# Cresol sulfate

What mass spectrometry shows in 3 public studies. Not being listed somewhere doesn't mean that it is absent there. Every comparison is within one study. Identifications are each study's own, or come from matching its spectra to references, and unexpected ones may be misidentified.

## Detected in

- CD8+ T cells (Mus musculus): 1 study
- cultured cells (Toxoplasma gondii): 1 study

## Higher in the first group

- low-fiber purified diet vs chow, both with anti-PD-1 [serum of female C57BL/6J mice bearing subcutaneous tumors]: 11x (n=8)